# Nrros (Transforming growth factor beta activator LRRC33) in Mus musculus

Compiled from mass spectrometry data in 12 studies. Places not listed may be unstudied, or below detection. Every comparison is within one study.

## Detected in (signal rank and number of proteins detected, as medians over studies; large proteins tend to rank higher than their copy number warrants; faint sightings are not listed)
peritoneal macrophages: no. 3000 of 6800 (1 study)
bone marrow inflammatory monocytes: no. 3700 of 6700 (1 study)
bone marrow-derived macrophages: no. 4200 of 7000 (2 studies, 3000 to 5400)
AML cells: no. 3800 of 5600 (1 study)
J774A.1 cells: no. 4100 of 5900 (1 study)
blood progenitor cells: no. 5200 of 8300 (1 study)
B cells: no. 5000 of 7500 (1 study)

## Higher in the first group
LPS and IL-4 (24 h) vs naive — CD19+ B cells sorted from lymph nodes of adult C57BL/6 mice — quantified only in LPS + IL-4 (n=3)
CD3/CD28 activation for 48 h vs non-stimulated, empty vector — primary CD4+ T cells from mice transduced with an empty vector — quantified only in Control 48 h (n=4)
CpG vs mock — MutuDC dendritic cell line from mouse — quantified only in CpG (n=3)
bafilomycin A1 vs mock — MutuDC dendritic cell line from mouse — quantified only in BafA1 (n=3)

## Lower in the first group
LPS (24 h) vs untreated, in wild type cells — immortalized adult-derived mouse microglial (IMG) cells — 1.5x (n=3)